Protein abundance in human HK-2 kidney proximal tubule cells engineered for SARS-CoV-2 infection, mock-infected and infected cells combined [1-270 of 4334]

HK-2 is an immortalized human kidney proximal tubule epithelial cell line. It was modified here to support efficient SARS-CoV-2 infection. Mock-infected and infected cultures were profiled together.

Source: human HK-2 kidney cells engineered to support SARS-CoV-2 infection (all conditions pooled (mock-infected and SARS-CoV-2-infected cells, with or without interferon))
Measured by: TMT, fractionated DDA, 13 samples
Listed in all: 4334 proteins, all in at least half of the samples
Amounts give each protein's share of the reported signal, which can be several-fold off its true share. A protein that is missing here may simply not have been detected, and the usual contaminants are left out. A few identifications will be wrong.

1. AHNAK – Neuroblast differentiation-associated protein AHNAK  1.2%
2. MYH9 – Myosin-9  0.88%
3. FLNA – Filamin-A  0.88%
4. ENO1 – Alpha-enolase  0.7%
5. PKM – Pyruvate kinase PKM  0.61%
6. ACTB – Actin, cytoplasmic 1  0.55%
7. PLEC – Plectin  0.5%
8. HSPA8 – Heat shock cognate 71 kDa protein  0.5%
9. HSP90AA1 – Heat shock protein HSP 90-alpha  0.5%
10. HSPA5 – Endoplasmic reticulum chaperone BiP  0.49%
11. GAPDH – Glyceraldehyde-3-phosphate dehydrogenase  0.49%
12. VIM – Vimentin  0.49%
13. FLNC – Filamin-C  0.48%
14. PGK1 – Phosphoglycerate kinase 1  0.46%
15. SPTBN1 – Spectrin beta chain, non-erythrocytic 1  0.43%
16. SPTAN1 – Spectrin alpha chain, non-erythrocytic 1  0.4%
17. TPI1 – Triosephosphate isomerase  0.38%
18. P4HB – Protein disulfide-isomerase  0.38%
19. VCL – Vinculin  0.37%
20. HSPD1 – 60 kDa heat shock protein, mitochondrial  0.35%
21. ALDOA – Fructose-bisphosphate aldolase A  0.34%
22. TLN1 – Talin-1  0.33%
23. TUBB4B – Tubulin beta-4B chain  0.33%
24. MSN – Moesin  0.33%
25. ACTN4 – Alpha-actinin-4  0.33%
26. HSP90AB1 – Heat shock protein HSP 90-beta  0.32%
27. EEF2 – Elongation factor 2  0.32%
28. EEF1A1/EEF1A1P5 – Elongation factor 1-alpha 1  0.3%
29. HSP90B1 – Endoplasmin  0.3%
30. PDIA3 – Protein disulfide-isomerase A3  0.29%
31. ANXA2/ANXA2P2 – Annexin A2  0.29%
32. RRBP1 – Ribosome-binding protein 1  0.29%
33. HNRNPU – Heterogeneous nuclear ribonucleoprotein U  0.28%
34. MYH10 – Myosin-10  0.28%
35. PRKDC – DNA-dependent protein kinase catalytic subunit  0.28%
36. TUBA1A/TUBA3D/TUBA3C – Tubulin alpha-1A chain  0.27%
37. CALR – Calreticulin  0.26%
38. HSPA1B/HSPA1A – Heat shock 70 kDa protein 1B  0.26%
39. CFL1 – Cofilin-1  0.26%
40. NCL – Nucleolin  0.25%
41. PFN1 – Profilin-1  0.25%
42. DYNC1H1 – Cytoplasmic dynein 1 heavy chain 1  0.24%
43. HSPA4 – Heat shock 70 kDa protein 4  0.24%
44. KTN1 – Kinectin  0.24%
45. PPIA – Peptidyl-prolyl cis-trans isomerase A  0.23%
46. PDIA4 – Protein disulfide-isomerase A4  0.23%
47. HSPA9 – Stress-70 protein, mitochondrial  0.23%
48. HNRNPA2B1 – Heterogeneous nuclear ribonucleoproteins A2/B1  0.23%
49. KRT8 – Keratin, type II cytoskeletal 8  0.22%
50. PGAM1 – Phosphoglycerate mutase 1  0.22%
51. ACTN1 – Alpha-actinin-1  0.22%
52. AKR1B1 – Aldo-keto reductase family 1 member B1  0.22%
53. STIP1 – Stress-induced-phosphoprotein 1  0.21%
54. MKI67 – Proliferation marker protein Ki-67  0.21%
55. VCP – Transitional endoplasmic reticulum ATPase  0.2%
56. FLNB – Filamin-B  0.2%
57. SYNCRIP – Heterogeneous nuclear ribonucleoprotein Q  0.2%
58. TMSB4X – Thymosin beta-4  0.2%
59. AKAP12 – A-kinase anchor protein 12  0.2%
60. CLTC – Clathrin heavy chain 1  0.2%
61. HSPB1 – Heat shock protein beta-1  0.2%
62. LDHA – L-lactate dehydrogenase A chain  0.19%
63. HNRNPM – Heterogeneous nuclear ribonucleoprotein M  0.19%
64. UCHL1 – Ubiquitin carboxyl-terminal hydrolase isozyme L1  0.19%
65. PLS3 – Plastin-3  0.19%
66. CANX – Calnexin  0.18%
67. ACLY – ATP-citrate synthase  0.18%
68. YWHAE – 14-3-3 protein epsilon  0.18%
69. PARP1 – Poly [ADP-ribose] polymerase 1  0.18%
70. XRCC6 – X-ray repair cross-complementing protein 6  0.18%
71. ANXA1 – Annexin A1  0.18%
72. NPM1 – Nucleophosmin  0.17%
73. RAN – GTP-binding nuclear protein Ran  0.17%
74. CKAP4 – Cytoskeleton-associated protein 4  0.17%
75. HNRNPD – Heterogeneous nuclear ribonucleoprotein D0  0.17%
76. STAT1 – Signal transducer and activator of transcription 1-alpha/beta  0.17%
77. TKT – Transketolase  0.17%
78. PABPC1/PABPC3 – Polyadenylate-binding protein 1  0.17%
79. CCT8 – T-complex protein 1 subunit theta  0.17%
80. CCT3 – T-complex protein 1 subunit gamma  0.16%
81. IQGAP1 – Ras GTPase-activating-like protein IQGAP1  0.16%
82. H4C1 – Histone H4  0.16%
83. CCT5 – T-complex protein 1 subunit epsilon  0.16%
84. HMGB1/HMGB1P1 – High mobility group protein B1  0.16%
85. HNRNPA1/HNRNPA1L3 – Heterogeneous nuclear ribonucleoprotein A1  0.16%
86. WDR1 – WD repeat-containing protein 1  0.16%
87. ACE2 – Angiotensin-converting enzyme 2  0.16%
88. MTHFD1 – C-1-tetrahydrofolate synthase, cytoplasmic  0.16%
89. CALM3/CALM2/CALM1 – Calmodulin-3  0.15%
90. HDLBP – Vigilin  0.15%
91. MAP4 – Microtubule-associated protein 4  0.15%
92. TRIM28 – Transcription intermediary factor 1-beta  0.15%
93. CCT2 – T-complex protein 1 subunit beta  0.15%
94. ATP5F1A – ATP synthase F(1) complex subunit alpha, mitochondrial  0.15%
95. TPM1 – Tropomyosin 1  0.15%
96. HSPH1 – Heat shock protein 105 kDa  0.15%
97. TPR – Nucleoprotein TPR  0.15%
98. EPRS1 – Bifunctional glutamate/proline--tRNA ligase  0.15%
99. EIF4A1 – Eukaryotic initiation factor 4A-I  0.15%
100. SERPINH1 – Serpin H1  0.15%
101. HNRNPC – Heterogeneous nuclear ribonucleoproteins C1/C2  0.15%
102. RPS8 – Small ribosomal subunit protein eS8  0.14%
103. PRDX1 – Peroxiredoxin-1  0.14%
104. EIF5A/EIF5AL1 – Eukaryotic translation initiation factor 5A-1  0.14%
105. RPL5 – Large ribosomal subunit protein uL18  0.14%
106. SND1 – Staphylococcal nuclease domain-containing protein 1  0.14%
107. SMC2 – Structural maintenance of chromosomes protein 2  0.14%
108. KRT18 – Keratin, type I cytoskeletal 18  0.14%
109. RPS3A – Small ribosomal subunit protein eS1  0.14%
110. DDX21 – Nucleolar RNA helicase 2  0.14%
111. RPL7A – Large ribosomal subunit protein eL8  0.14%
112. UBA1 – Ubiquitin-like modifier-activating enzyme 1  0.14%
113. EIF4G1 – Eukaryotic translation initiation factor 4 gamma 1  0.14%
114. MATR3 – Matrin-3  0.14%
115. SFPQ – Splicing factor, proline- and glutamine-rich  0.14%
116. LDHB – L-lactate dehydrogenase B chain  0.14%
117. RPS3 – Small ribosomal subunit protein uS3  0.14%
118. TNC – Tenascin  0.14%
119. CAP1 – Adenylyl cyclase-associated protein 1  0.13%
120. ATP1A1 – Sodium/potassium-transporting ATPase subunit alpha-1  0.13%
121. EZR – Ezrin  0.13%
122. YWHAZ – 14-3-3 protein zeta/delta  0.13%
123. LMNA – Prelamin-A/C  0.13%
124. NME2 – Nucleoside diphosphate kinase B  0.13%
125. H1-2 – Histone H1.2  0.13%
126. SERBP1 – SERPINE1 mRNA-binding protein 1  0.13%
127. PPIB – Peptidyl-prolyl cis-trans isomerase B  0.13%
128. H2BC4/H2BC13/H2BC14/… – Histone H2B type 1-C/E/F/G/I  0.13%
129. FKBP4 – Peptidyl-prolyl cis-trans isomerase FKBP4  0.13%
130. GSN – Gelsolin  0.13%
131. HNRNPK – Heterogeneous nuclear ribonucleoprotein K  0.13%
132. PA2G4 – Proliferation-associated protein 2G4  0.13%
133. PSMC2 – 26S proteasome regulatory subunit 7  0.13%
134. GANAB – Neutral alpha-glucosidase AB  0.13%
135. FASN – Fatty acid synthase  0.13%
136. GMPS – GMP synthase [glutamine-hydrolyzing]  0.12%
137. EPB41L2 – Band 4.1-like protein 2  0.12%
138. ACTA1/ACTC1/ACTG2/… – Actin, alpha skeletal muscle  0.12%
139. MAP1B – Microtubule-associated protein 1B  0.12%
140. DDX5 – Probable ATP-dependent RNA helicase DDX5  0.12%
141. ILF3 – Interleukin enhancer-binding factor 3  0.12%
142. SEPTIN7 – Septin-7  0.12%
143. LGALS1 – Galectin-1  0.12%
144. FN1 – Fibronectin  0.12%
145. HNRNPA3 – Heterogeneous nuclear ribonucleoprotein A3  0.12%
146. MDH2 – Malate dehydrogenase, mitochondrial  0.12%
147. VDAC1 – Non-selective voltage-gated ion channel VDAC1  0.12%
148. TGM2 – Protein-glutamine gamma-glutamyltransferase 2  0.12%
149. ATP5F1B – ATP synthase F(1) complex subunit beta, mitochondrial  0.12%
150. SMC3 – Structural maintenance of chromosomes protein 3  0.12%
151. NUMA1 – Nuclear mitotic apparatus protein 1  0.12%
152. KIF5B – Kinesin-1 heavy chain  0.12%
153. RPL3 – Large ribosomal subunit protein uL3  0.12%
154. IGF2BP1 – Insulin-like growth factor 2 mRNA-binding protein 1  0.12%
155. NONO – Non-POU domain-containing octamer-binding protein  0.12%
156. PFKP – ATP-dependent 6-phosphofructokinase, platelet type  0.12%
157. BASP1 – Brain acid soluble protein 1  0.11%
158. PSIP1 – PC4 and SFRS1-interacting protein  0.11%
159. LAMB1 – Laminin subunit beta-1  0.11%
160. ALCAM – CD166 antigen  0.11%
161. RPL4 – Large ribosomal subunit protein uL4  0.11%
162. EIF3A – Eukaryotic translation initiation factor 3 subunit A  0.11%
163. SMC1A – Structural maintenance of chromosomes protein 1A  0.11%
164. HNRNPL – Heterogeneous nuclear ribonucleoprotein L  0.11%
165. RPSA – Small ribosomal subunit protein uS2  0.11%
166. CALU – Calumenin  0.11%
167. RPL17 – Large ribosomal subunit protein uL22  0.11%
168. RPN1 – Dolichyl-diphosphooligosaccharide--protein glycosyltransferase subunit 1  0.11%
169. PDIA6 – Protein disulfide-isomerase A6  0.11%
170. DDX1 – ATP-dependent RNA helicase DDX1  0.11%
171. MCM3 – DNA replication licensing factor MCM3  0.11%
172. HDGF – Hepatoma-derived growth factor  0.11%
173. RPS2 – Small ribosomal subunit protein uS5  0.11%
174. GTF2I – General transcription factor II-I  0.11%
175. TCP1 – T-complex protein 1 subunit alpha  0.11%
176. GPI – Glucose-6-phosphate isomerase  0.11%
177. CALD1 – Caldesmon  0.1%
178. RPS27A – Ubiquitin-ribosomal protein eS31 fusion protein  0.1%
179. DBN1 – Drebrin  0.1%
180. TMPO – Lamina-associated polypeptide 2, isoform alpha  0.1%
181. TUFM – Elongation factor Tu, mitochondrial  0.1%
182. VDAC2 – Non-selective voltage-gated ion channel VDAC2  0.1%
183. P4HA1 – Prolyl 4-hydroxylase subunit alpha-1  0.1%
184. PLIN3 – Perilipin-3  0.1%
185. IMPDH2 – Inosine-5'-monophosphate dehydrogenase 2  0.1%
186. CCT6A – T-complex protein 1 subunit zeta  0.1%
187. TCOF1 – Treacle protein  0.1%
188. RPLP2 – Large ribosomal subunit protein P2  0.1%
189. CAPZB – F-actin-capping protein subunit beta  0.1%
190. LAMC1 – Laminin subunit gamma-1  0.1%
191. NASP – Nuclear autoantigenic sperm protein  0.1%
192. LMNB1 – Lamin-B1  0.099%
193. HNRNPR – Heterogeneous nuclear ribonucleoprotein R  0.099%
194. KHSRP – Far upstream element-binding protein 2  0.099%
195. RPL23A – Large ribosomal subunit protein uL23  0.099%
196. PPA1 – Inorganic pyrophosphatase  0.099%
197. PPP2R1A – Serine/threonine-protein phosphatase 2A 65 kDa regulatory subunit A alpha isoform  0.098%
198. HNRNPAB – Heterogeneous nuclear ribonucleoprotein A/B  0.098%
199. STRAP – Serine-threonine kinase receptor-associated protein  0.098%
200. HNRNPDL – Heterogeneous nuclear ribonucleoprotein D-like  0.097%
201. TAGLN2 – Transgelin-2  0.097%
202. CD2AP – CD2-associated protein  0.097%
203. CAND1 – Cullin-associated NEDD8-dissociated protein 1  0.097%
204. TPM3 – Tropomyosin 3  0.097%
205. ANXA5 – Annexin A5  0.096%
206. PRKCSH – Glucosidase 2 subunit beta  0.096%
207. H2AC12/H2AC18/H2AC11/… – Histone H2A type 1-H  0.096%
208. SET – Protein SET  0.096%
209. RBMX – RNA-binding motif protein, X chromosome  0.096%
210. CCT4 – T-complex protein 1 subunit delta  0.095%
211. GLUD1/GLUD2 – Glutamate dehydrogenase 1, mitochondrial  0.095%
212. TPM4 – Tropomyosin alpha-4 chain  0.095%
213. SEPTIN9 – Septin-9  0.095%
214. RANBP1 – Ran-specific GTPase-activating protein  0.095%
215. DSP – Desmoplakin  0.095%
216. RPL10A – Large ribosomal subunit protein uL1  0.094%
217. TARS1 – Threonine--tRNA ligase 1, cytoplasmic  0.094%
218. CORO1C – Coronin-1C  0.094%
219. RANBP2 – E3 SUMO-protein ligase RanBP2  0.093%
220. IMMT – MICOS complex subunit MIC60  0.093%
221. HK1 – Hexokinase-1  0.092%
222. SSB – Lupus La protein  0.092%
223. RPS6 – Small ribosomal subunit protein eS6  0.091%
224. DHX9 – ATP-dependent RNA helicase A  0.091%
225. MCM4 – DNA replication licensing factor MCM4  0.091%
226. TXNDC5 – Thioredoxin domain-containing protein 5  0.091%
227. NAP1L1 – Nucleosome assembly protein 1-like 1  0.09%
228. TUBB – Tubulin beta chain  0.09%
229. TXN – Thioredoxin  0.09%
230. SOD1 – Superoxide dismutase [Cu-Zn]  0.09%
231. PSMC3 – 26S proteasome regulatory subunit 6A  0.089%
232. FUS – RNA-binding protein FUS  0.089%
233. RPS4X/RPS4Y2 – Small ribosomal subunit protein eS4, X isoform  0.089%
234. CACYBP – Calcyclin-binding protein  0.088%
235. SF3A1 – Splicing factor 3A subunit 1  0.088%
236. ATIC – Bifunctional purine biosynthesis protein ATIC  0.088%
237. TOP1 – DNA topoisomerase 1  0.088%
238. COPA – Coatomer subunit alpha  0.087%
239. DCTN1 – Dynactin subunit 1  0.087%
240. SMC4 – Structural maintenance of chromosomes protein 4  0.087%
241. PPP1R12A – Protein phosphatase 1 regulatory subunit 12A  0.087%
242. CCT7 – T-complex protein 1 subunit eta  0.086%
243. rep – Replicase polyprotein 1ab from Severe acute respiratory syndrome coronavirus 2  0.086%
244. HNRNPH1 – Heterogeneous nuclear ribonucleoprotein H  0.086%
245. PSMC1 – 26S proteasome regulatory subunit 4  0.086%
246. RCC2 – Protein RCC2  0.086%
247. EIF3C/EIF3CL – Eukaryotic translation initiation factor 3 subunit C  0.085%
248. FUBP1 – Far upstream element-binding protein 1  0.085%
249. MCM2 – DNA replication licensing factor MCM2  0.085%
250. XRCC5 – X-ray repair cross-complementing protein 5  0.084%
251. SUPT16H – FACT complex subunit SPT16  0.084%
252. ITGAV – Integrin alpha-V  0.084%
253. RCN1 – Reticulocalbin-1  0.084%
254. STMN1 – Stathmin  0.083%
255. ANXA6 – Annexin A6  0.083%
256. RPL7 – Large ribosomal subunit protein uL30  0.083%
257. TAGLN – Transgelin  0.083%
258. IGF2BP3 – Insulin-like growth factor 2 mRNA-binding protein 3  0.082%
259. PAICS – Bifunctional phosphoribosylaminoimidazole carboxylase/phosphoribosylaminoimidazole succinocarboxamide synthetase  0.082%
260. RPLP0/RPLP0P6 – Large ribosomal subunit protein uL10  0.082%
261. RPL9 – Large ribosomal subunit protein uL6  0.082%
262. EIF2S1 – Eukaryotic translation initiation factor 2 subunit 1  0.082%
263. RPL8 – Large ribosomal subunit protein uL2  0.081%
264. SF3B2 – Splicing factor 3B subunit 2  0.081%
265. MDH1 – Malate dehydrogenase, cytoplasmic  0.081%
266. LRPPRC – Leucine-rich PPR motif-containing protein, mitochondrial  0.081%
267. BCLAF1 – Bcl-2-associated transcription factor 1  0.081%
268. PARK7 – Parkinson disease protein 7  0.08%
269. EEF1D – Elongation factor 1-delta  0.08%
270. SOD2 – Superoxide dismutase [Mn], mitochondrial  0.08%

Cytoskeletal, chaperone and glycolytic proteins dominate the top ranks. Vimentin sits alongside keratin 8, a mixed epithelial and mesenchymal pattern common in cultured tubular cells. The SARS-CoV-2 nucleoprotein ranks high because infected cultures are included.